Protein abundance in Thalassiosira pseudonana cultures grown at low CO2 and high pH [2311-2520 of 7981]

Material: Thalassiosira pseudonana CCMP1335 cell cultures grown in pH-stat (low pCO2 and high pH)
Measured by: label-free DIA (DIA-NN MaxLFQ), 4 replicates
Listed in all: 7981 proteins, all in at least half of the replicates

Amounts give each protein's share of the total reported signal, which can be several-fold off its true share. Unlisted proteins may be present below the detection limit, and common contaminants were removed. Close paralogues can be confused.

SET domain-containing protein (THAPSDRAFT_10092): 36 ppm; 60S ribosome subunit biogenesis protein NIP7 homolog (THAPSDRAFT_39003): 36 ppm; Uncharacterized protein (THAPSDRAFT_5892): 36 ppm; Peptidase M11 gametolysin domain-containing protein (THAPSDRAFT_bd1879): 36 ppm; PTM/DIR17-like Tudor domain-containing protein (THAPSDRAFT_7810): 36 ppm; Uncharacterized protein (THAPSDRAFT_8701): 36 ppm; Uncharacterized protein (THAPSDRAFT_24177): 36 ppm; Uncharacterized protein (THAPSDRAFT_40580): 36 ppm.
Sugar phosphate transporter domain-containing protein (Tpt6): 36 ppm; FAD-binding domain-containing protein (THAPSDRAFT_8420): 36 ppm; Wd-40 repeat-containing protein (THAPSDRAFT_269422): 36 ppm; ethanolamine-phosphate cytidylyltransferase (THAPSDRAFT_20823): 36 ppm; Fe2OG dioxygenase domain-containing protein (THAPSDRAFT_7934): 36 ppm; RING-type domain-containing protein (THAPSDRAFT_22771): 36 ppm; Ribosome biogenesis protein NSA2 homolog (THAPSDRAFT_28755): 36 ppm; 50S ribosomal protein L20 (RL20): 36 ppm.
BING4 C-terminal domain-containing protein (THAPSDRAFT_38662): 36 ppm; Uncharacterized protein (THAPSDRAFT_12971): 36 ppm; Uncharacterized protein (THAPSDRAFT_3715): 36 ppm; ABC transporter (THAPSDRAFT_36204): 36 ppm; Alpha-soluble NSF attachment protein (THAPSDRAFT_269412): 36 ppm; tRNA (guanine(46)-N(7))-methyltransferase (THAPSDRAFT_33718): 36 ppm; MutS family (MutS): 36 ppm; Uncharacterized protein (THAPS_10767): 36 ppm.
Signal recognition particle subunit SRP68 (THAPSDRAFT_23270): 36 ppm; Uncharacterized protein (THAPSDRAFT_8119): 36 ppm; NADH:ubiquinone oxidoreductase intermediate-associated protein 30 domain-containing protein (THAPS_7031): 35 ppm; Enoyl-CoA delta isomerase 1, mitochondrial (ECI1): 35 ppm; RRM domain-containing protein (THAPSDRAFT_21248): 35 ppm; Dolichol-phosphate mannosyltransferase subunit 1 (THAPSDRAFT_33330): 35 ppm; Niemann-pick C type protein-like protein (THAPSDRAFT_261384): 35 ppm; Uncharacterized protein (THAPSDRAFT_bd1748): 35 ppm.
mitochondrial processing peptidase (THAPSDRAFT_41169): 35 ppm; EF hand-containing protein (THAPSDRAFT_269437): 35 ppm; Uncharacterized protein (THAPSDRAFT_8489): 35 ppm; C2H2-type domain-containing protein (THAPSDRAFT_22203): 35 ppm; Uncharacterized protein (THAPSDRAFT_22950): 35 ppm; Cytosolic Fe-S cluster assembly factor NUBP1 homolog (THAPSDRAFT_22368): 35 ppm; Cyclopropane-fatty-acyl-phospholipid synthase (THAPSDRAFT_30620): 35 ppm; Serine hydroxymethyltransferase (THAPSDRAFT_26190): 35 ppm.
Uncharacterized protein (THAPSDRAFT_28523): 35 ppm; Uncharacterized protein (THAPSDRAFT_23960): 35 ppm; 4-hydroxy-tetrahydrodipicolinate synthase (THAPSDRAFT_32140): 35 ppm; Peptidyl-prolyl cis-trans isomerase (THAPSDRAFT_31598): 35 ppm; NADH:ubiquinone oxidoreductase intermediate-associated protein 30 domain-containing protein (THAPSDRAFT_3776): 35 ppm; Nucleoporin Nup133/Nup155-like N-terminal domain-containing protein (THAPSDRAFT_20620): 35 ppm; DOMON domain-containing protein (THAPSDRAFT_2641): 35 ppm; Amino acid transporter transmembrane domain-containing protein (THAPSDRAFT_270139): 35 ppm.
1-(5-phosphoribosyl)-5-[(5-phosphoribosylamino)methylideneamino]imidazole-4-carboxamideisomerase (THAPSDRAFT_10559): 35 ppm; Glycosyltransferase family 92 protein (THAPSDRAFT_8616): 35 ppm; Acyltransferase 3 domain-containing protein (THAPSDRAFT_24206): 35 ppm; HMG box domain-containing protein (THAPSDRAFT_36787): 35 ppm; Uncharacterized protein (THAPSDRAFT_25790): 35 ppm; Uncharacterized protein (THAPSDRAFT_264109): 35 ppm; Core domain-containing protein (THAPSDRAFT_31510): 35 ppm; Uncharacterized protein (THAPSDRAFT_30919): 35 ppm.
Uncharacterized protein (THAPSDRAFT_1761): 35 ppm; non-specific serine/threonine protein kinase (THAPS_7188): 35 ppm; LarC family nickel insertion protein (THAPSDRAFT_260852): 35 ppm; Thioredoxin domain-containing protein (THAPSDRAFT_22710): 35 ppm; Nucleotide-diphospho-sugar transferase domain-containing protein (THAPSDRAFT_5961): 34 ppm; P-type ATPase A domain-containing protein (THAPS_29057): 34 ppm; Uncharacterized protein (THAPSDRAFT_24880): 34 ppm; Ribonucleoside-diphosphate reductase (RIR1_2): 34 ppm.
Uncharacterized protein (THAPSDRAFT_2577): 34 ppm; Methyltransferase small domain-containing protein (THAPSDRAFT_11744): 34 ppm; Uncharacterized protein (THAPSDRAFT_4370): 34 ppm; ER membrane protein complex subunit 4 (THAPSDRAFT_33995): 34 ppm; Uncharacterized protein (THAPSDRAFT_5802): 34 ppm; Uncharacterized protein (THAPSDRAFT_24974): 34 ppm; Protein SDA1 (THAPSDRAFT_23187): 34 ppm; Fe2OG dioxygenase domain-containing protein (THAPSDRAFT_42543): 34 ppm.
Plastid lipid-associated protein/fibrillin conserved domain-containing protein (THAPSDRAFT_2270): 34 ppm; SANT domain-containing protein (THAPSDRAFT_30969): 34 ppm; Ribosomal RNA-processing protein 42 (THAPSDRAFT_23018): 34 ppm; Heme-binding protein (THAPSDRAFT_22785): 34 ppm; Peptidase S9 prolyl oligopeptidase catalytic domain-containing protein (THAPSDRAFT_8775): 34 ppm; Helicase-associated domain-containing protein (THAPSDRAFT_2017): 34 ppm; GB1/RHD3-type G domain-containing protein (THAPSDRAFT_22433): 34 ppm; Uncharacterized protein (THAPSDRAFT_3477): 34 ppm.
PA domain-containing protein (THAPS_23616): 34 ppm; Uncharacterized protein (THAPSDRAFT_38775): 34 ppm; Uncharacterized protein (THAPSDRAFT_21546): 34 ppm; Uncharacterized protein (THAPSDRAFT_2977): 34 ppm; JmjC domain-containing protein (THAPSDRAFT_2557): 34 ppm; Sulfhydryl oxidase (THAPSDRAFT_1528): 34 ppm; Dihydrolipoamide s-acetyltransferase (LAT1_2): 34 ppm; Protein kinase domain-containing protein (THAPSDRAFT_33728): 34 ppm.
Aldo-keto oxidoreductase (THAPS_264496): 34 ppm; CRC domain-containing protein (THAPSDRAFT_8269): 34 ppm; ABC transporter family protein (THAPS_263118): 34 ppm; Uncharacterized protein (THAPSDRAFT_5098): 34 ppm; Protein kinase domain-containing protein (THAPSDRAFT_41780): 34 ppm; DNA polymerase epsilon catalytic subunit (THAPSDRAFT_268553): 34 ppm; C3H1-type domain-containing protein (THAPSDRAFT_3563): 34 ppm; NAD(P)-binding protein (THAPSDRAFT_10659): 34 ppm.
Lysine decarboxylase (THAPSDRAFT_6418): 34 ppm; Probable glactonolatone dehydrogenase (THAPSDRAFT_268544): 34 ppm; Exoribonuclease phosphorolytic domain-containing protein (THAPSDRAFT_25487): 34 ppm; Ferrochelatase (THAPSDRAFT_270314): 34 ppm; AB hydrolase-1 domain-containing protein (THAPSDRAFT_38512): 34 ppm; Nascent-polypeptide-associated complex alpha polypeptide-like protein (THAPSDRAFT_37642): 33 ppm; Uncharacterized protein (THAPSDRAFT_23223): 33 ppm; Uncharacterized protein (THAPSDRAFT_11432): 33 ppm.
Uncharacterized protein (THAPSDRAFT_22494): 33 ppm; Tetratricopeptide SHNi-TPR domain-containing protein (THAPSDRAFT_25304): 33 ppm; Uncharacterized protein (THAPSDRAFT_9110): 33 ppm; Uncharacterized protein (THAPSDRAFT_22965): 33 ppm; ATP-dependent RNA helicase (THAPSDRAFT_268451): 33 ppm; RT17, ribosomal protein 17 mitochondrial small ribosomal subunit (RT17): 33 ppm; NOA1/YqeH-like C-terminal domain-containing protein (THAPSDRAFT_3583): 33 ppm; COP9 signalosome complex subunit 4 (THAPSDRAFT_15464): 33 ppm.
PDZ domain-containing protein (THAPSDRAFT_23147): 33 ppm; PsbP C-terminal domain-containing protein (THAPSDRAFT_23129): 33 ppm; Betaine aldehyde dehydrogenase (THAPS_35420): 33 ppm; PCI domain-containing protein (THAPSDRAFT_5185): 33 ppm; Methyltransferase type 11 domain-containing protein (THAPSDRAFT_11836): 33 ppm; Exocyst subunit Exo70 family protein (THAPSDRAFT_23989): 33 ppm; Bromodomain associated domain-containing protein (THAPSDRAFT_24538): 33 ppm; Uncharacterized protein (THAPSDRAFT_4803): 33 ppm.
Plastid lipid-associated protein/fibrillin conserved domain-containing protein (THAPSDRAFT_1023): 33 ppm; Mitochondrial import inner membrane translocase subunit (THAPSDRAFT_38886): 33 ppm; FAD/NAD(P)-binding domain-containing protein (THAPSDRAFT_21785): 33 ppm; THO complex subunit 2 (THAPSDRAFT_23279): 33 ppm; ADP,ATP carrier protein (NTT3): 33 ppm; 2Fe-2S ferredoxin-type domain-containing protein (THAPSDRAFT_1665): 33 ppm; Protein kinase domain-containing protein (THAPS_14719): 33 ppm; MPN domain-containing protein (THAPSDRAFT_2958): 33 ppm.
UBX domain-containing protein (THAPSDRAFT_25583): 33 ppm; Glycerophosphocholine acyltransferase 1 (THAPSDRAFT_24555): 33 ppm; PSP proline-rich domain-containing protein (THAPSDRAFT_269780): 33 ppm; ATP-dependent RNA helicase (THAPSDRAFT_34027): 33 ppm; BED-type domain-containing protein (THAPSDRAFT_9301): 33 ppm; ATPase dynein-related AAA domain-containing protein (THAPSDRAFT_3078): 33 ppm; J domain-containing protein (THAPS_23361): 33 ppm; G domain-containing protein (THAPSDRAFT_17657): 33 ppm.
VOC domain-containing protein (THAPSDRAFT_7475): 33 ppm; Translation initiation factor eIF2B subunit delta (THAPSDRAFT_26743): 33 ppm; UDP-glucose 6-dehydrogenase (UGDH2): 33 ppm; Hydroxymethylglutaryl-CoA synthase (HMCS1): 33 ppm; FAD-binding domain-containing protein (THAPSDRAFT_22652): 33 ppm; ER membrane protein complex subunit 10 (THAPSDRAFT_4701): 33 ppm; Translation initiation factor eIF2B subunit epsilon (THAPSDRAFT_25729): 33 ppm; NB-ARC domain-containing protein (THAPSDRAFT_25451): 33 ppm.
Aldo/keto reductase (THAPS_35224): 33 ppm; TFIIS N-terminal domain-containing protein (THAPSDRAFT_24451): 33 ppm; Uncharacterized protein (THAPSDRAFT_5456): 33 ppm; BCNT-C domain-containing protein (THAPSDRAFT_7497): 33 ppm; Trafficking protein particle complex subunit (THAPSDRAFT_38945): 33 ppm; NADH:ubiquinone reductase (non-electrogenic) (THAPSDRAFT_36673): 32 ppm; Uncharacterized protein (THAPS_23537): 32 ppm; Glucose-6-phosphate isomerase (GPI3): 32 ppm.
Triosephosphate isomerase (tpi): 32 ppm; Methyltransferase type 11 domain-containing protein (THAPSDRAFT_262335): 32 ppm; Bms1-type G domain-containing protein (THAPSDRAFT_33425): 32 ppm; Uncharacterized protein (THAPSDRAFT_9912): 32 ppm; Bifunctional fatty acid oxidation enzyme (FAO1): 32 ppm; XTP/dITP diphosphatase (THAPSDRAFT_30871): 32 ppm; Small nuclear ribonucleoprotein Sm D3 (THAPS_19743): 32 ppm; poly(A)-specific ribonuclease (THAPSDRAFT_20763): 32 ppm.
Tetratricopeptide repeat protein (THAPSDRAFT_1136): 32 ppm; Methionine aminopeptidase 2 (MAP2): 32 ppm; Lysophosphatidic acid acyltransferase-like protein (THAPSDRAFT_260812): 32 ppm; ABC transporter (THAPSDRAFT_268863): 32 ppm; Guanylate cyclase domain-containing protein (THAPSDRAFT_22442): 32 ppm; MPN domain-containing protein (THAPSDRAFT_5178): 32 ppm; serine C-palmitoyltransferase (THAPSDRAFT_36629): 32 ppm; Pyrroline-5-carboxylate reductase catalytic N-terminal domain-containing protein (THAPS_6798): 32 ppm.
Molybdate-anion transporter (THAPS_263219): 32 ppm; Carbohydrate kinase PfkB domain-containing protein (THAPSDRAFT_16304): 32 ppm; Peptidase A2 domain-containing protein (THAPSDRAFT_11734): 32 ppm; Nitroreductase domain-containing protein (THAPSDRAFT_24790): 32 ppm; rRNA adenine N(6)-methyltransferase (THAPS_15424): 32 ppm; Uncharacterized protein (THAPSDRAFT_9130): 32 ppm; U2 SnRNP auxillary factor, splicing factor (THAPSDRAFT_270037): 32 ppm; Phospholipase A2 (THAPSDRAFT_3244): 32 ppm.
J domain-containing protein (THAPSDRAFT_23697): 32 ppm; Thioredoxin (THAPSDRAFT_41697): 32 ppm; Ribosomal protein S10 (rps10): 32 ppm; Uncharacterized protein (THAPSDRAFT_25011): 32 ppm; Glycosyl transferase CAP10 domain-containing protein (THAPSDRAFT_12025): 32 ppm; mRNA capping enzyme adenylation domain-containing protein (THAPS_10934): 32 ppm; J domain-containing protein (THAPSDRAFT_20461): 32 ppm; Uncharacterized protein (THAPSDRAFT_25159): 32 ppm.
Glutathione s-transferase (THAPSDRAFT_656): 32 ppm; J domain-containing protein (THAPSDRAFT_32713): 32 ppm; Sm domain-containing protein (THAPSDRAFT_10683): 32 ppm; L-serine ammonia-lyase (THAPSDRAFT_262207): 32 ppm; PPIase cyclophilin-type domain-containing protein (THAPSDRAFT_22677): 32 ppm; AMP-dependent synthetase/ligase domain-containing protein (THAPSDRAFT_270334): 32 ppm; 2Fe-2S ferredoxin-type domain-containing protein (THAPSDRAFT_270386): 32 ppm; Glutaredoxin (THAPSDRAFT_24315): 32 ppm.
MBD domain-containing protein (THAPSDRAFT_7567): 32 ppm; BHLH domain-containing protein (THAPSDRAFT_25797): 32 ppm; Suppressor of forked domain-containing protein (THAPSDRAFT_28004): 32 ppm; Uncharacterized protein (THAPSDRAFT_21434): 32 ppm; DNA polymerase (DPO1): 32 ppm; Uncharacterized protein (THAPSDRAFT_2312): 32 ppm; V-type proton ATPase proteolipid subunit (atpC_2): 31 ppm; DUF6816 domain-containing protein (THAPSDRAFT_4775): 31 ppm.
Uncharacterized protein (THAPSDRAFT_1137): 31 ppm; Cleavage and polyadenylation specificity factor (THAPSDRAFT_33033): 31 ppm; C2 DOCK-type domain-containing protein (THAPSDRAFT_24231): 31 ppm; Uncharacterized protein (THAPSDRAFT_22929): 31 ppm; UTP23 sensor motif region domain-containing protein (THAPSDRAFT_24904): 31 ppm; Uncharacterized protein (THAPSDRAFT_36502): 31 ppm; Bms1-type G domain-containing protein (THAPSDRAFT_24590): 31 ppm; Rhodanese domain-containing protein (THAPSDRAFT_10612): 31 ppm.
histone acetyltransferase (THAPSDRAFT_15161): 31 ppm; Class II aldolase/adducin N-terminal domain-containing protein (THAPSDRAFT_16605): 31 ppm.